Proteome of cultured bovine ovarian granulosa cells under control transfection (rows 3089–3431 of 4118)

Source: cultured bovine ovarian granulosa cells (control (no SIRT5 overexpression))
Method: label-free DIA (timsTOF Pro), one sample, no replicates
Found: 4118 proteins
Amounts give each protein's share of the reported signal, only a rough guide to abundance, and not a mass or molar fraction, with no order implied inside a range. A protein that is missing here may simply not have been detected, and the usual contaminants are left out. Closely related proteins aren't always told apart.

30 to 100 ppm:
gene name,protein
A0A3Q1LNS9,
A0A3Q1M537,
A0A3Q1MLU6,Membrane magnesium transporter
A6QQF5,Quinone oxidoreductase-like protein 2
ABAT,"4-aminobutyrate aminotransferase, mitochondrial"
ABCB6,ATP-binding cassette sub-family B member 6
ABI2,Abl interactor 2
ACAP2,"Arf-GAP with coiled-coil, ANK repeat and PH domain-containing protein"
ACP6,Lysophosphatidic acid phosphatase type 6
ACSS3,"Acyl-CoA synthetase short-chain family member 3, mitochondrial"
ADA,Adenosine deaminase
ADARB1,Adenosine deaminase RNA specific B1
ADSS2,Adenylosuccinate synthetase isozyme 2
AFG2A,vesicle-fusing ATPase
AGO2,Protein argonaute-2
AKAP12,A-kinase anchoring protein 12
ALAD,Delta-aminolevulinic acid dehydratase
ALDH1L2,10-formyltetrahydrofolate dehydrogenase
ALG1,Chitobiosyldiphosphodolichol beta-mannosyltransferase
ANKLE2,Ankyrin repeat and LEM domain-containing protein 2
ANKRD50,Ankyrin repeat domain containing 50
ANTXR2,Anthrax toxin receptor
APEH,Acylamino-acid-releasing enzyme
APOBEC3H,single-stranded DNA cytosine deaminase
ARF5,ADP-ribosylation factor
ARFGAP3,ADP-ribosylation factor GTPase-activating protein 3
ARFGEF1,Brefeldin A-inhibited guanine nucleotide-exchange protein 1
ARHGAP35,Rho GTPase-activating protein 35
ARHGEF12,Rho guanine nucleotide exchange factor 12
ARID1A,AT-rich interaction domain 1A
ARMC8,Armadillo repeat-containing protein 8
ARMT1,Damage-control phosphatase ARMT1
ATP13A3,ATPase 13A3
ATP6AP2,Renin receptor
BAZ1A,Bromodomain adjacent to zinc finger domain protein 1A
BAZ1B,Tyrosine-protein kinase BAZ1B
BCKDHB,"2-oxoisovalerate dehydrogenase subunit beta, mitochondrial"
BDH2,Dehydrogenase/reductase SDR family member 6
BICD2,BICD cargo adaptor 2
BOLA1,BolA-like protein 1
BROX,BRO1 domain-containing protein BROX
C18H19orf48,Chromosome 18 C19orf48 homolog
CAND2,Cullin associated and neddylation dissociated 2 (putative)
CAP2,Adenylyl cyclase-associated protein
CAPN5,Calpain-5
CARD19,Caspase recruitment domain-containing protein 19
CAVIN2,Caveolae associated protein 2
CBR4,3-oxoacyl-[acyl-carrier-protein] reductase
CCDC88A,Coiled-coil domain containing 88A
CCM2,CCM2 scaffold protein
CCNH,Cyclin-H
CCZ1,Vacuolar fusion protein CCZ1 homolog
CDC42BPB,Serine/threonine-protein kinase MRCK beta
CDK2,Cyclin-dependent kinase 2
CDK5,Cyclin-dependent kinase 5
CEP170,Centrosomal protein 170
CFAP20,Cilia- and flagella-associated protein 20
CLASP2,CLIP-associating protein 1
CLIP2,CAP-Gly domain containing linker protein 2
COASY,Bifunctional coenzyme A synthase
COG1,Conserved oligomeric Golgi complex subunit 1
COG3,Conserved oligomeric Golgi complex subunit 3
COL6A2,Collagen alpha-2(VI) chain
COMMD10,COMM domain containing 10
CRMP1,Dihydropyrimidinase-related protein 1
CTNNA2,Catenin alpha-2
CUL9,Cullin-9
CWC22,Pre-mRNA-splicing factor CWC22 homolog
DBR1,Lariat debranching enzyme
DDX27,Probable ATP-dependent RNA helicase DDX27
DDX42,RNA helicase
DDX49,Probable ATP-dependent RNA helicase DDX49
DDX56,Probable ATP-dependent RNA helicase DDX56
DECR1,"2,4-dienoyl-CoA reductase [(3E)-enoyl-CoA-producing], mitochondrial"
DHX38,Pre-mRNA-splicing factor ATP-dependent RNA helicase PRP16
DIAPH1,Diaphanous related formin 1
DICER1,Endoribonuclease Dicer
DNAAF10,Dynein axonemal assembly factor 10
DNAJB2,"DnaJ (Hsp40) homolog, subfamily B, member 2"
DOCK5,Dedicator of cytokinesis 5
DYSF,Dysferlin
E1BMY2,
ECI2,Enoyl-CoA delta isomerase 2
EDIL3,EGF-like repeat and discoidin I-like domain-containing protein 3
EFR3A,Protein EFR3 homolog A
ELOVL1,Elongation of very long chain fatty acids protein 1
EPS15,Epidermal growth factor receptor pathway substrate 15
ERGIC2,Endoplasmic reticulum-Golgi intermediate compartment protein
EXOC8,Exocyst complex component 8
EXOSC1,Exosome component 1
EXOSC2,Exosome complex component RRP4
EXTL2,Exostosin like glycosyltransferase 2
F1MM36,
FAM118B,Protein FAM118B
FAM50A,Family with sequence similarity 50 member A
FAR1,Fatty acyl-CoA reductase
FBLN5,Fibulin-5
FEN1,Flap endonuclease 1
FHL1,Four and a half LIM domains 1
FLRT3,Leucine-rich repeat transmembrane protein FLRT3
FNDC3A,Fibronectin type-III domain-containing protein 3A
FNTA,Protein farnesyltransferase/geranylgeranyltransferase type-1 subunit alpha
FOCAD,Focadhesin
FYCO1,FYVE and coiled-coil domain autophagy adaptor 1
G3N1V4,
GALK2,Galactokinase 2
GALNT7,Polypeptide N-acetylgalactosaminyltransferase
GALT,Galactose-1-phosphate uridylyltransferase
GAMT,Guanidinoacetate N-methyltransferase
GCC2,GRIP and coiled-coil domain containing 2
GCLM,Glutamate--cysteine ligase regulatory subunit
GFPT2,Glutamine--fructose-6-phosphate aminotransferase [isomerizing] 2
GGA1,"Golgi associated, gamma adaptin ear containing, ARF binding protein 1"
GGA2,"Golgi associated, gamma adaptin ear containing, ARF binding protein 2"
GGT7,Glutathione hydrolase 7
GIT2,GIT ArfGAP 2
GLCE,D-glucuronyl C5-epimerase
GNL3,Guanine nucleotide-binding protein-like 3
GNPAT,Dihydroxyacetone phosphate acyltransferase
GPAA1,GPI-anchor transamidase component GPAA1
GPAT3,Glycerol-3-phosphate acyltransferase 3
GPHN,Gephyrin
GPX1,Glutathione peroxidase 1
GRB14,Growth factor receptor-bound protein 14
GRSF1,G-rich sequence factor 1
GSTZ1,maleylacetoacetate isomerase
GTPBP10,GTP-binding protein 10
HABP4,Hyaluronan binding protein 4
HACE1,E3 ubiquitin-protein ligase HACE1
HACL1,2-hydroxyacyl-CoA lyase
HDGFL2,Hepatoma-derived growth factor-related protein 2
HDHD3,Haloacid dehalogenase-like hydrolase domain-containing protein 3
HSF1,Heat shock factor protein 1
HSPB6,Heat shock protein beta-6
HTATIP2,Protein HTATIP2
IDS,Iduronate 2-sulfatase
INPPL1,"Phosphatidylinositol 3,4,5-trisphosphate 5-phosphatase 2"
INTS6,Integrator complex subunit 6
INTS7,Integrator complex subunit 7
IPO13,Importin-13
IPO8,Importin 8
IRAK4,Interleukin-1 receptor-associated kinase 4
IRF2BP2,Interferon regulatory factor 2 binding protein 2
ITGA2,Integrin alpha-2
ITGB5,Integrin beta-5
JAGN1,Protein jagunal homolog 1
KATNA1,Katanin p60 ATPase-containing subunit A1
KDELR1,ER lumen protein-retaining receptor 1
KIF1B,Kinesin family member 1B
KRT8,"Keratin, type II cytoskeletal 8"
L1CAM,Neural cell adhesion molecule L1
LANCL2,LanC-like protein 2
LARGE1,LARGE xylosyl- and glucuronyltransferase 1
LAS1L,LAS1 like ribosome biosis factor
LEMD3,Inner nuclear membrane protein Man1
LGALS8,Galectin
LMF2,Lipase maturation factor 2
LPGAT1,Lysophosphatidylglycerol acyltransferase 1
LRCH4,Leucine-rich repeat and calponin homology domain-containing protein 4
LRRC8A,Volume-regulated anion channel subunit LRRC8A
LRRFIP1,LRR binding FLII interacting protein 1
LYPLAL1,Lysophospholipase-like protein 1
MAGED1,MAGE family member D1
MAK16,Protein MAK16 homolog
MAN1B1,"alpha-1,2-Mannosidase"
MAP2K4,Dual specificity mitogen-activated protein kinase kinase 4
MAPK8IP3,C-Jun-amino-terminal kinase-interacting protein 3
MBOAT7,Membrane-bound acylglycerophosphatidylinositol O-acyltransferase MBOAT7
METTL26,Methyltransferase-like 26
MIA2,Melanoma inhibitory activity protein 2
MIOS,GATOR2 complex protein MIOS
MMAB,Corrinoid adenosyltransferase MMAB
MPHOSPH8,M-phase phosphoprotein 8
MPP1,55 kDa erythrocyte membrane protein
MPST,Sulfurtransferase
MRM3,Mitochondrial rRNA methyltransferase 3
MRPL10,Large ribosomal subunit protein uL10m
MRPL19,Large ribosomal subunit protein bL19m
MRPL42,Large ribosomal subunit protein mL42
MRPS11,Small ribosomal subunit protein uS11m
MRPS21,Small ribosomal subunit protein bS21m
MRPS23,Small ribosomal subunit protein mS23
MRPS24,Small ribosomal subunit protein uS3m
MRPS31,Small ribosomal subunit protein mS31
MRTO4,mRNA turnover protein 4 homolog
MYCBP2,E3 ubiquitin-protein ligase MYCBP2
MYL6B,Myosin light chain 6B
MYO9A,Unconventional myosin-IXa
NAA20,N-alpha-acetyltransferase 20
NADK2,"NAD kinase 2, mitochondrial"
NAP1L5,Nucleosome assembly protein 1-like 5
NCEH1,Neutral cholesterol ester hydrolase 1
NDUFA2,NADH dehydrogenase [ubiquinone] 1 alpha subcomplex subunit 2
NELFB,Negative elongation factor complex member B
NFIC,Nuclear factor 1
NFKB2,Nuclear factor NF-kappa-B p100 subunit
NGDN,Neuroguidin
NID2,Nidogen-2
NIPBL,Nipped-B protein
NIT1,Deaminated glutathione amidase
NKIRAS2,NF-kappa-B inhibitor-interacting Ras-like protein 2
NOC4L,Nucleolar complex associated 4 homolog
NRAS,small monomeric GTPase
NUB1,Negative regulator of ubiquitin like proteins 1
NUP107,Nuclear pore complex protein
NUP35,Nucleoporin NUP53
NUP85,Nuclear pore complex protein Nup85
OCRL,Inositol polyphosphate 5-phosphatase OCRL
OGFOD1,Prolyl 3-hydroxylase OGFOD1
OSBPL2,Oxysterol-binding protein
PAK1IP1,p21-activated protein kinase-interacting protein 1
PANK4,4'-phosphopantetheine phosphatase
PAXBP1,PAX3 and PAX7 binding protein 1
PCBP4,Poly(rC)-binding protein 4
PCDH7,Protocadherin 7
PDCL3,Phosducin-like protein 3
PDS5B,PDS5 cohesin associated factor B
PHF5A,PHD finger protein 5A
PHIP,PH-interacting protein
PHKG2,"Phosphorylase b kinase gamma catalytic chain, liver/testis isoform"
PIK3CA,"Phosphatidylinositol 4,5-bisphosphate 3-kinase catalytic subunit alpha isoform"
PIP5K1A,PIP5K1A protein
PLRG1,Pleiotropic regulator 1
PML,Protein PML
POGLUT1,Protein O-glucosyltransferase 1
PPP1R18,KIAA1949
PPP1R2,Protein phosphatase 1 regulatory inhibitor subunit 2
PPP1R9B,Protein phosphatase 1 regulatory subunit 9B
PPP4R2,Protein phosphatase 4 regulatory subunit 2
PPP6R1,Protein phosphatase 6 regulatory subunit 1
PPWD1,Peptidylprolyl isomerase domain and WD repeat-containing protein 1
PRORSD1,Prolyl-tRNA synthetase associated domain-containing protein 1
PRPF39,PRPF39 protein
PRUNE1,Exopolyphosphatase PRUNE1
PRXL2B,Prostamide/prostaglandin F synthase
PSMB8,Proteasome subunit beta type-8
PUDP,Pseudouridine 5'-phosphatase
PUM3,Pumilio homolog 3
PUS7,Pseudouridylate synthase 7 homolog
PYM1,Partner of Y14 and mago
QNG1,Queuosine 5'-phosphate N-glycosylase/hydrolase
QRICH1,Transcriptional regulator QRICH1
QSOX2,Sulfhydryl oxidase
RAB8A,Ras-related protein Rab-8A
RABGAP1,Rab GTPase-activating protein 1
RAP1A,Ras-related protein Rap-1A
RARS2,"Probable arginine--tRNA ligase, mitochondrial"
RBM17,Splicing factor 45
RFX5,Regulatory factor X5
RIC8A,Chaperone Ric-8A
RIPK1,Receptor-interacting serine/threonine-protein kinase 1
RIPK2,Receptor-interacting serine/threonine-protein kinase 2
RMDN3,Regulator of microtubule dynamics protein 3
RNF114,E3 ubiquitin-protein ligase RNF114
RPAP1,RNA polymerase II-associated protein 1
RPS6KA1,Ribosomal protein S6 kinase
RPUSD3,Mitochondrial mRNA pseudouridine synthase RPUSD3
RRS1,Ribosome biogenesis regulatory protein homolog
SAMD4B,Sterile alpha motif domain containing 4B
SBF1,SET binding factor 1
SCRN3,Secernin-3
SCYL1,N-terminal kinase-like protein
SCYL3,Protein-associating with the carboxyl-terminal domain of ezrin
SEPTIN5,Septin-5
SERINC1,Serine incorporator 1
SF3B6,Splicing factor 3B subunit 6
SH3KBP1,SH3 domain containing kinase binding protein 1
SIK2,Serine/threonine-protein kinase SIK3
SIKE1,Suppressor of IKBKE 1
SIPA1L1,Signal induced proliferation associated 1 like 1
SLC15A4,Solute carrier family 15 member 4
SLC25A35,SLC25A35 protein
SLC30A7,Zinc transporter 7
SLK,non-specific serine/threonine protein kinase
SLTM,SAFB-like transcription modulator
SMC1A,Structural maintenance of chromosomes protein 1A
SNAPIN,SNARE-associated protein Snapin
SPECC1,Sperm antigen with calponin homology and coiled-coil domains 1
STAM2,Signal transducing adaptor molecule 2
STAMBP,STAM-binding protein
STAT6,Signal transducer and activator of transcription
STAU2,Double-stranded RNA-binding protein Staufen homolog 2
STK25,Serine/threonine-protein kinase 25
STK4,Serine/threonine-protein kinase 4
STRN4,Striatin-4
STX12,Syntaxin-12
SUMO2,Small ubiquitin-related modifier 2
SUPT6H,Transcription elongation factor SPT6
SWAP70,Switch-associated protein 70
SYTL4,Synaptotagmin-like protein 4
TAP2,Antigen peptide transporter 2
TBC1D10B,TBC1 domain family member 10B
TERF2,Telomeric repeat-binding factor 2
TFIP11,Tuftelin-interacting protein 11
THADA,tRNA (32-2'-O)-methyltransferase regulator THADA
TMEM106B,Transmembrane protein 106B
TMEM176A,Transmembrane protein 176A
TMEM38B,Trimeric intracellular cation channel type B
TOR1A,Torsin-1A
TP53BP2,Tumor protein p53 binding protein 2
TRAPPC10,Trafficking protein particle complex subunit 10
TRAPPC5,Trafficking protein particle complex subunit 5
TRIM32,E3 ubiquitin-protein ligase TRIM32
TRIM47,E3 ubiquitin-protein ligase TRIM47
TRIO,non-specific serine/threonine protein kinase
TRIP11,Thyroid hormone receptor interactor 11
TRMT11,tRNA (guanine(10)-N(2))-methyltransferase TRMT11
TRMT1L,tRNA (guanine(27)-N(2))-dimethyltransferase
TRMT61A,tRNA (adenine(58)-N(1))-methyltransferase catalytic subunit TRMT61A
TTC39B,Tetratricopeptide repeat protein 39B
TTC7B,Tetratricopeptide repeat protein 7B
TXNDC15,4a-hydroxytetrahydrobiopterin dehydratase
TXNDC9,Thioredoxin domain-containing protein 9
UBA5,Ubiquitin-like modifier-activating enzyme 5
UBE2J1,Ubiquitin-conjugating enzyme E2 J1
UBE2J2,Ubiquitin-conjugating enzyme E2 J2
UBL7,Ubiquitin-like protein 7
UBTF,Nucleolar transcription factor 1
USP12,Ubiquitin carboxyl-terminal hydrolase 12
USP24,Ubiquitin carboxyl-terminal hydrolase 24
USP32,ubiquitinyl hydrolase 1
USP48,Ubiquitin carboxyl-terminal hydrolase 48
UTP4,UTP4 small subunit processome component
VPS37A,VPS37A subunit of ESCRT-I
VPS53,Vacuolar protein sorting-associated protein 53 homolog
VTI1B,Vesicle transport through interaction with t-SNAREs homolog 1B
VWA8,von Willebrand factor A domain-containing protein 8
WASHC1,WASH complex subunit 1
WBP11,WW domain binding protein 11
WDR47,WD repeat domain 47
WDR82,WD repeat-containing protein 82
WDTC1,WD and tetratricopeptide repeats 1
WLS,Wnt ligand secretion mediator
XPNPEP3,Xaa-Pro aminopeptidase
XPO5,Exportin-5
XYLT2,Xylosyltransferase 2
YTHDC2,3'-5' RNA helicase YTHDC2
ZC3H14,Zinc finger CCCH domain-containing protein 14
ZDHHC20,Palmitoyltransferase ZDHHC20
ZNF512,Zinc finger protein 512
ZNFX1,NFX1-type zinc finger-containing protein 1
ZNRD2,Family with sequence similarity 89 member B
ZRANB2,Zinc finger Ran-binding domain-containing protein 2